== Igkv14-126 (Immunoglobulin kappa variable 14-126), Mus musculus ==

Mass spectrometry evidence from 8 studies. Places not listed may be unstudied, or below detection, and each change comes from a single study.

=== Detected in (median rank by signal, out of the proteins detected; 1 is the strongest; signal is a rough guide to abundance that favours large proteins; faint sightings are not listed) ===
cerebrospinal fluid: rank 1100 of 2200 (1 study)
glomerulus: rank 2700 of 7400 (2 studies, 1800 to 3700)
heart: rank 3100 of 5900 (1 study)
lung: rank 4200 of 7900 (1 study)
stomach: rank 4200 of 7700 (1 study)
spleen: rank 4800 of 8300 (1 study)
thoracic aorta: rank 4900 of 7900 (1 study)
kidney glomerulus: rank 5700 of 8800 (1 study)

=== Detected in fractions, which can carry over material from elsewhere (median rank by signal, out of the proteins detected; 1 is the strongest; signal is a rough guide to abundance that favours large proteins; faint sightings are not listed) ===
blood serum, VLDL: rank 59 of 960 (1 study)

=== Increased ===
spleen of C57BL/6J mice; 4 weeks vs 1 week of age: quantified only in 4 weeks (n=10)